Equus caballus CPPED1 – calcineurin-like phosphoesterase domain containing 1

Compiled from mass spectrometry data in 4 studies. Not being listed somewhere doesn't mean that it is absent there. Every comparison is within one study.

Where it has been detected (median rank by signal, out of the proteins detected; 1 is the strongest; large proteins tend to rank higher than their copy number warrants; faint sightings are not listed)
- seminal plasma  rank 330 of 550 (1 study)
- myofibroblasts  rank 1500 of 3200 (1 study)
- right atrium  rank 1900 of 3900 (2 studies, 1200 to 2500)
- left atrium  rank 2100 of 3800 (2 studies, 1400 to 2900)
- left ventricle  rank 2200 of 3600 (2 studies, 1200 to 3100)
- right ventricle  rank 2500 of 4600 (1 study)